Title: Gln-Gln

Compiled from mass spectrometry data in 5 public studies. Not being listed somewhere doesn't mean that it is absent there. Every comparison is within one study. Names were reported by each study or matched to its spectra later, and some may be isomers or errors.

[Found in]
feces (Homo sapiens)  2 studies
jejunum lumen (Homo sapiens)  1 study
intestinal lumen (Homo sapiens)  1 study
stool (Homo sapiens)  1 study
cecal contents (Mus musculus)  1 study
cecal contents (Mus musculus with Eggerthella lenta)  1 study
large intestine contents (Mus musculus)  1 study
large intestine contents (Mus musculus with Eggerthella lenta)  1 study
small intestine contents (Mus musculus)  1 study
small intestine contents (Mus musculus with Eggerthella lenta)  1 study

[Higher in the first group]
feces of infants and young children; age 2 months vs birth: 7.4-fold (n=40)
feces of infants and young children; age 6 months vs birth: 11-fold (n=40)
feces of infants and young children; age 24 months vs birth: 5.6-fold (n=40)